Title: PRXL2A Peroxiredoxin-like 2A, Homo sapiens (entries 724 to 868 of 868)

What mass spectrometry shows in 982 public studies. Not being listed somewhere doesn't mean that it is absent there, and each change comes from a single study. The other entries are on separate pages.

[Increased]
hepatocellular carcinoma vs intrahepatic cholangiocarcinoma on normal liver, in fresh-frozen tumour tissue from patients with liver or bile duct cancers: 6.1-fold (n=6)
day 15 of differentiation vs day 0, wild type, in human LUHMES cells differentiated towards neurons in culture: 3.1-fold (n=3)
squamous cell carcinoma vs adenocarcinoma, in early-stage non-small cell lung cancer tumours: 1.4-fold (n=32)
palbociclib (7 days) vs DMSO, in serum-containing medium, in human MDA-MB-231 breast cancer cells: 2.4-fold (n=2)
palbociclib (7 days) vs DMSO, serum-free medium for the last 24 h, in human MDA-MB-231 breast cancer cells: 2.2-fold (n=3)
doxycycline-induced EWSR1-FLI1 knockdown vs untreated, in human MHH-ES-1 Ewing sarcoma cells with doxycycline-inducible EWSR1-FLI1 shRNA: 1.6-fold (n=3)
doxycycline-induced CDS2 knockout vs DMSO vehicle, in human MP41 uveal melanoma cells expressing Cas9 with a doxycycline-inducible CDS2 sgRNA: 1.5-fold (n=3)
CAF-induced MDSC vs immature dendritic cells, in monocyte-derived myeloid cells from healthy human blood donors: 27-fold (n=3)
IGF1 supplementation vs none, day 7 of differentiation, in primary human myotubes differentiated in culture from skeletal muscle myoblasts in serum-free medium: 2-fold (n=4)
IGF1 supplementation vs none, day 8 of differentiation, in primary human myotubes differentiated in culture from skeletal muscle myoblasts in serum-free medium: 1.5-fold (n=4)
day 10 vs day 1 of differentiation, without IGF1, in primary human myotubes differentiated in culture from skeletal muscle myoblasts in serum-free medium: 5.2-fold (n=4)
day 10 vs day 1 of differentiation, with IGF1, in primary human myotubes differentiated in culture from skeletal muscle myoblasts in serum-free medium: 9.1-fold (n=4)
CDS2 knockout vs control sgRNA, in human NCI-H2030 lung cancer cells: 1.5-fold (n=4)
day 21 neural stem cells vs day 0 iPSCs, in 3D neural stem cell spheroids derived from human SBAD2 iPSCs by neural induction vs human SBAD2 induced pluripotent stem cells: 2.6-fold (n=5)
HPV8 E7 expression vs empty vector, in human N/TERT keratinocytes grown on fibronectin-coated dishes for 96 h: 2.1-fold (n=6)
EZH2 inhibitor vs DMSO, in human OCI-Ly8 diffuse large B cell lymphoma cells: 1.5-fold (n=4)
doxycycline-induced CDS2 knockout vs DMSO vehicle, in human OMM2.5 uveal melanoma cells expressing Cas9 with a doxycycline-inducible CDS2 sgRNA: 1.7-fold (n=3)
RMC-7977 (168 h) vs DMSO, in human PANC-1 pancreatic cancer cells: 2.1-fold (n=3)
JWJ-01-306 (3 days) vs DMSO, in human pancreatic ductal adenocarcinoma cells: 1.6-fold (n=3)
sotorasib plus JWJ-01-306 vs sotorasib alone (3 days), in human pancreatic ductal adenocarcinoma cells: 2.3-fold (n=3)
JWJ-01-306 (5 days) vs DMSO, in human pancreatic ductal adenocarcinoma cells: 2.6-fold (n=3)
sotorasib plus JWJ-01-306 vs sotorasib alone (5 days), in human pancreatic ductal adenocarcinoma cells: 3.5-fold (n=3)
500 nM brequinar (7 days) vs DMSO, in human PaTu-8902 pancreatic cancer cells: 1.8-fold (n=3)
5 uM brequinar (7 days) vs DMSO, in human PaTu-8902 pancreatic cancer cells: 1.6-fold (n=3)
5 uM brequinar (24 h) vs DMSO, in human PaTu-8988T pancreatic cancer cells: 1.5-fold (n=3)
day 3 vs day 0 of neuronal induction, 2D culture, in human ReNcell neural stem cells differentiated into neurons: 1.8-fold (n=2)
day 8 vs day 0 of neuronal induction, 2D culture, in human ReNcell neural stem cells differentiated into neurons: 2.6-fold (n=2)
day 18 vs day 0 of neuronal induction, 2D culture, in human ReNcell neural stem cells differentiated into neurons: 2.8-fold (n=2)
day 3 vs day 0 of neuronal induction, 3D culture, in human ReNcell neural stem cells differentiated into neurons: 1.8-fold (n=2); this study has 2 more such comparisons
palbociclib 6 days vs 2 days, in human RPE1 cells arrested in G1 with palbociclib: 1.4-fold (n=3)
palbociclib alone (enlarged) vs palbociclib plus Torin1 for 6 days, in human RPE1 cells arrested in G1 with palbociclib: 1.3-fold (n=3)
enlarged cells vs contact-inhibited cells, both in palbociclib for 6 days, in human RPE1 cells arrested in G1 with palbociclib: 1.4-fold (n=3)
differentiated vs undifferentiated, wild type, in human SH-SY5Y neuroblastoma cells: 2-fold (n=3)
FT671 vs DMSO, undifferentiated, in human SH-SY5Y neuroblastoma cells: 1.6-fold (n=3)
retinoic acid in 10% FBS for 6 days vs undifferentiated, in human SH-SY5Y neuroblastoma cells: 2.1-fold (n=3)
retinoic acid then retinoic acid plus TPA in 10% FBS for 6 days vs undifferentiated, in human SH-SY5Y neuroblastoma cells: 2.9-fold (n=3)
retinoic acid in 3% FBS for 6 days vs undifferentiated, in human SH-SY5Y neuroblastoma cells: 2.3-fold (n=3)
retinoic acid then retinoic acid plus TPA in 3% FBS for 6 days vs undifferentiated, in human SH-SY5Y neuroblastoma cells: 2.8-fold (n=3)
differentiation for 10 days vs undifferentiated, wild type, in human SH-SY5Y neuroblastoma cells: 2.3-fold (n=3)
long-term endurance training vs untrained, in men, in vastus lateralis skeletal muscle of adult men: 1.3-fold (n=9)
2 days after wounding vs 1 day after wounding, in full-thickness skin biopsies from leg wounds of healthy older adults: 1.3-fold (n=14)
CDS2 knockout vs control sgRNA, in human SK-MEL-2 melanoma cells: 2.5-fold (n=4)
4 days vs 0 min of differentiation, in human pluripotent stem cells differentiating into cerebral organoids: 1.4-fold (n=4)
8 days vs 0 min of differentiation, in human pluripotent stem cells differentiating into cerebral organoids: 1.7-fold (n=4)
FB23-2 (8 µM, 24 h) vs DMSO, in patient-derived SU-DIPGXIII diffuse midline glioma cells: 1.7-fold (n=3)
hypoxia vs normoxia, both at pH 7.4, in human SW1222 colorectal cancer cells: 1.9-fold (n=3)
hypoxia vs normoxia, both at pH 6.4, in human SW1222 colorectal cancer cells: 2-fold (n=3)
Pladienolide B (1.5 nM, 48 h) vs untreated, in human SW620 colorectal adenocarcinoma cells: 1.6-fold (n=3)
GPX1 shRNA knockdown vs non-targeting control shRNA, in human T-5H-FC#1 myxoid liposarcoma model cells transduced with lentiviral shRNA, grown as adherent monolayer cultures: 5-fold (n=3)
Semliki Forest virus infection vs mock, in human THP-1 cells: quantified only in SFV infected (n=4)
PMA-differentiated M0 macrophages vs undifferentiated THP-1 monocytes, in PMA-differentiated human THP-1 macrophages vs human THP-1 cells: 2.8-fold (n=3)
2% DMSO vs N2B27 medium without DMSO, in human naive pluripotent stem cells differentiated in 2D culture toward trophectoderm: 1.9-fold
TA shRNA knockdown vs wild type (10 days), in human WaGa Merkel cell carcinoma cells: 1.7-fold (n=3)

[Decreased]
CR-1-31-B (10 nM, 36 h) vs DMSO, in human A375 melanoma cells: 1.7-fold (n=4)
CR-1-31-B (10 nM, 36 h) vs DMSO, in BRAF-inhibitor-resistant human A375R melanoma cells selected with PLX4032: 1.6-fold (n=4)
osteogenic induction for 14 days vs growth medium (day 0), control shRNA cells, in human ASC/TERT1 adipose-derived mesenchymal stem cells carrying a control shRNA vector: 2.1-fold (n=3)
EBV infection (2 days) vs uninfected, in primary B cells isolated from human peripheral blood and cultured: 1.4-fold (n=3)
triple-negative breast tumor vs matched adjacent non-tumor tissue, in surgically resected breast tissue from patients with triple-negative breast cancer: 2.9-fold (n=9)
BT-549 triple-negative breast cancer cells vs non-tumorigenic MCF-10A cells, in human BT-549 breast cancer cells vs human MCF-10A breast epithelial cells: 76-fold (n=9)
colon tumour vs non-tumour mucosa, in extracellular vesicles isolated from the interstitium of human colon tissue: 1.6-fold (n=10)
primary colorectal cancer tumour vs normal colon tissue, in formalin-fixed paraffin-embedded tissue from colorectal cancer patients: 1.7-fold (n=16)
interferon gamma (600 ng/ml, 48 h) vs DMSO vehicle control, in colorectal cancer patient-derived organoid cells expanded in culture: 1.4-fold (n=3)
DAP5 shRNA knockdown vs non-targeting shRNA, in human H9 embryonic stem cells grown on Matrigel after passage on mouse feeder fibroblasts: 1.6-fold (n=4)
active eosinophilic esophagitis vs controls without active disease, in esophageal biopsies from people: 1.9-fold (n=15)
Barrett's esophagus vs normal esophagus, in esophageal biopsies from humans: 5.1-fold (n=5)
FLAG-UPF3A overexpression vs wild type, in human HEK293 cells: 2-fold (n=4)
HA-tagged Orf9b expression vs mock, in TOM70 knockdown cells, in human HEK293 cells grown on galactose medium: quantified only in KD mock (n=4)
ATPAF1, ATPAF2 and FMC1 triple knockout vs wild type, in mitoplasts from human HEK293 cells: 12-fold (n=2)
HNF4A DNA-binding domain deletion vs wild type, at day 16, in immature hepatocytes (day 16 of differentiation) derived from human embryonic stem cells: 1.8-fold (n=4)
25 µM mitragynine (24 h) vs DMSO vehicle, in human HT-29 colorectal adenocarcinoma cells: 1.7-fold (n=5)
50 µM mitragynine (24 h) vs DMSO vehicle, in human HT-29 colorectal adenocarcinoma cells: 1.7-fold (n=5)
PRDX6 siRNA vs non-targeting siRNA, in senescent cells, in ionizing radiation-induced senescent human hTERT RPE-1 cells: 1.5-fold (n=8)
ulcer edge vs paired non-involved tissue, in ileal biopsies from patients with Crohn's disease: 1.8-fold (n=8)
replicative senescent vs proliferative, in NP-40-insoluble fraction of human IMR90 lung fibroblasts: quantified only in Proliferative (n=4)
replicative senescent vs proliferative, in NP-40-soluble fraction of human IMR90 lung fibroblasts: 5.6-fold (n=4)
replicative senescent vs proliferative, both ATP-supplemented, in NP-40-soluble fraction of human IMR90 lung fibroblasts: 5.8-fold (n=4)
replicative senescent vs proliferative, in total lysate of human IMR90 lung fibroblasts: 6.5-fold (n=4)
replicative senescent vs proliferative cells, in human IMR90 lung fibroblasts: 7.3-fold (n=4)
replicative senescence vs proliferative cells, in human IMR90 lung fibroblasts: 8.4-fold (n=4)
replicative senescence vs proliferative, in human IMR90 lung fibroblasts: 5-fold (n=4)
replicative senescence vs proliferative, both treated with 8 uM Bortezomib for 4 h, in human IMR90 lung fibroblasts: 6.7-fold (n=4)
chronic BRAF-inhibitor resistant vs parental, both DMSO-treated, in human K029A melanoma cells: 6.5-fold (n=3)
chromophobe renal cell carcinoma tumour vs adjacent healthy kidney tissue, in adjacent non-tumour kidney tissue from patients with chromophobe renal cell carcinoma: 2.5-fold (n=10)
lymphocyte-rich hepatocellular carcinoma vs adjacent normal tissue, in formalin-fixed paraffin-embedded liver tissue from patients with hepatocellular carcinoma: 1.7-fold (n=13)
severe alcohol-related hepatitis vs healthy liver, in RIPA-soluble protein fraction of human liver tissue: 2.3-fold (n=11)
alcohol-related cirrhosis vs healthy liver, in RIPA-soluble protein fraction of human liver tissue: 2-fold (n=11)
LNCaP prostate cancer cells vs benign RWPE-1 cells, both in MEM, in human LNCaP prostate cancer cells vs human RWPE-1 benign prostate epithelial cells: 3.1-fold (n=3)
TGF-β1 (10 days) vs untreated, in human MCF10A cells: 4.5-fold (n=2)
MDA-MB-231 triple-negative breast cancer cells vs non-tumorigenic MCF-10A cells, in human MDA-MB-231 breast cancer cells vs human MCF-10A breast epithelial cells: 5.4-fold (n=9)
CD44 siRNA knockdown vs control, in human MDA-MB-468 breast cancer cells: 1.4-fold (n=3)
acinar cell carcinoma vs normal, in formalin-fixed paraffin-embedded pancreas tissue from people: 2-fold (n=9)
pancreatoblastoma vs normal, in formalin-fixed paraffin-embedded pancreas tissue from people: 1.8-fold (n=9)
pancreatic ductal adenocarcinoma vs normal, in formalin-fixed paraffin-embedded pancreas tissue from people: 2.3-fold (n=9)
PC3 prostate cancer cells vs benign RWPE-1 cells, both in MEM, in human PC3 prostate cancer cells vs human RWPE-1 benign prostate epithelial cells: quantified only in RWPE-1 MEM (n=3)
48 h after enzymatic dissociation vs undissociated monolayer, in human induced pluripotent stem cell-derived retinal pigment epithelium monolayers: 1.6-fold (n=3)
periprosthetic joint infection vs non-infectious arthroplasty failure, in sonicate fluid from arthroplasty components removed at revision surgery from people: 2-fold (n=24)
MZ1-resistant vs parental, in human SUM159 breast cancer cells: quantified only in parental (n=4)
SW620 vs SW480 cells, in human SW620 colorectal adenocarcinoma cells vs human SW480 colorectal adenocarcinoma cells: 1.6-fold (n=3)

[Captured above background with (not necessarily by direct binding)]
calnexin-HA pull-down vs untagged-cell pull-down, mock-infected, in anti-HA pull-downs of ER-enriched post-mitochondrial fractions from human A549 cells: 5.5-fold (n=6)
TXNDC15-GFP pull-down vs control IP, in GFP pull-downs from human cultured epithelial cells: quantified only in TXNDC15-GFP IP (n=2)
x-alk-TA probe with UV vs without UV, in neutravidin pull-downs of clicked probe-labeled proteins from human epithelial cancer cells: quantified only in x-alk-TA UV (n=4)
C-terminally FLAG-HA-tagged FAM98B pull-down vs parental cells without construct, in anti-FLAG pull-downs from human HEK Flp-In T-REx 293 cells: 2.4-fold (n=3)
GPER1-APEX2 proximity labelling vs APEX2-NES control, in streptavidin pull-downs of biotinylated proteins from human HEK293T cells transiently expressing APEX2 fusion proteins: 2.7-fold (n=3)
GPER1-APEX2 with estradiol vs APEX2-NES control, in streptavidin pull-downs of biotinylated proteins from human HEK293T cells transiently expressing APEX2 fusion proteins: 3.3-fold (n=3)
FICD-FLAG pull-down vs untagged FICD control, in anti-FLAG pull-downs from human HEK293T cells co-expressing FICD and PLD3: 7.4-fold (n=3)
TOMM22-FLAG pull-down vs empty vector pull-down, both after tBu-PhoX crosslinking, in anti-FLAG pull-downs from mitochondria of human HEK293T cells: 2.8-fold (n=5)
ER-tag anti-HA IP vs control-tag IP, in human HEK293T cells expressing EMC3-mScarlet epitope-tag constructs: 50-fold (n=3)
N3pSof probe (100 µM) vs DMSO, in probe-labelled protein enrichments from human HEK293T cells: 2.5-fold (n=4)
N3pSof probe (200 µM) vs DMSO, in probe-labelled protein enrichments from human HEK293T cells: 8.3-fold (n=4)
3D spheroids (tumor-initiating cell enriched) vs 2D culture, in human L3.6sl pancreatic cancer cells: 2-fold (n=2)
673A-MA probe pull-down vs DMSO no-probe control, in streptavidin pull-downs from human cells with doxycycline-induced NRAS Q61R expression after 14 days of senescence induction: 8.6-fold (n=4)
HA-tagged wild-type ClC-5 pull-down vs control pull-down, in anti-HA pull-downs from human renal proximal tubule epithelial cells with CLCN5 deleted: 2-fold (n=3)
OB-b3 probe (1 µM) vs null probe (20 µM), in biotin-azide Neutravidin pull-downs of photo-crosslinked probe-labelled proteins from human SJSA-1 cells: quantified only in OB-b3 probe (n=4)
PP-2 probe (5 µM) vs null probe (20 µM), in biotin-azide Neutravidin pull-downs of photo-crosslinked probe-labelled proteins from human SJSA-1 cells: quantified only in PP-2 probe (n=4)

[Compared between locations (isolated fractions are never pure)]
adipocyte-fraction EVs vs stromal vascular fraction EVs, in Homo sapiens extracellular vesicles: 33-fold higher (n=11)
primary adipocytes vs stromal vascular fraction, in Homo sapiens: 3.1-fold higher (n=7)
density fraction 4 (endo-lysosomal-enriched EVs) vs fraction 1 (plasma membrane-enriched EVs), in extracellular vesicles isolated by density gradient from postmortem brain tissue of individuals with Alzheimer's disease: 1.7-fold higher (n=8)
density fraction 7 (mitochondria-enriched EVs) vs fraction 4 (endo-lysosomal-enriched EVs), in extracellular vesicles isolated by density gradient from postmortem brain tissue of individuals with Alzheimer's disease: 2.1-fold higher (n=8)
density fraction 8 vs fraction 1, in extracellular vesicles isolated by density gradient from postmortem brain tissue of individuals with Alzheimer's disease: 5.4-fold higher (n=5)
cancer-associated fibroblasts vs cancer cell lines, in Homo sapiens: 11-fold lower (n=3)
membrane/organelle fraction vs cytosol, resting cells, in Homo sapiens CD4+ T cells: 5.4-fold higher (n=3)
isolated cerebral vessels vs bulk cortical tissue, in cortical brain tissue of healthy adult humans: 5.7-fold higher (n=4)
cultured fibroblasts vs cultured keratinocytes, in Homo sapiens: quantified only in keratinocytes (n=5)
fibroblasts vs iPSCs, in Homo sapiens: 2.7-fold lower (n=3)
foreskin fibroblasts vs H9 embryonic stem cells, in Homo sapiens: 2.1-fold lower (n=3)
foreskin fibroblasts vs HS980 embryonic stem cells, in Homo sapiens: 2.4-fold lower (n=3)
HBMEC/ciB vs hCMEC/D3 plasma membrane, in Homo sapiens plasma membrane: 12-fold higher (n=3)
immortalized HCMEC/D3 cells vs primary HBMVEC, in Homo sapiens: 15-fold lower (n=3)
nuclear fraction vs cytoplasmic fraction, in Homo sapiens HEK293F cells: 4.6-fold lower (n=4)
microsomes vs cell lysate, in human HEK293T cells expressing cleavable epitope-tagged REEP5: 2.5-fold higher (n=3)
microsomes vs cell lysate, in human HEK293T cells expressing cleavable epitope-tagged SEC61b: 2.1-fold higher (n=3)
hepatic stellate cells vs hepatocytes, in Homo sapiens: 57-fold lower (n=3)
HepG2 cells vs PH5CH hepatocytes, in Homo sapiens: 4.5-fold higher (n=3)
HT-29 cells vs iPSCs, in Homo sapiens: 4.4-fold lower (n=3)
Huh-7 Lunet hepatoma cells vs HEK293 cells, in Homo sapiens: quantified only in Huh-7 Lunet (n=4)
HUVECs vs iPSCs, in Homo sapiens: 5.4-fold higher (n=3)
hiPS cells vs HEK293 cells, both carrying inducible KRAB-dCas9, in Homo sapiens: 38-fold higher (n=3)
KURAMOCHI vs NIHOVCAR3 cells, in Homo sapiens: 2.4-fold higher (n=6)
KURAMOCHI vs CAOV3 cells, in Homo sapiens: 2.2-fold lower (n=6)
liver sinusoidal endothelial cells vs hepatocytes, in Homo sapiens: 4.9-fold lower (n=3)
MoVes vs small EVs, in extracellular vesicles from human MDA-MB-231 breast cancer cells: 14-fold higher (n=3)
RKO cells vs iPSCs, in Homo sapiens: 2-fold higher (n=3)
SCC-25 cells vs HSC-6 cells, in Homo sapiens: 8.2-fold higher (n=3)
whole adipose tissue vs stromal vascular fraction, in Homo sapiens: 1.7-fold higher (n=7)

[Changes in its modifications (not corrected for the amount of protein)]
S226 phosphorylation (Q9BRX8): USP7 inhibitor (2 h) vs untreated, in human retinal pigment epithelial cells: 1.8-fold lower (n=3)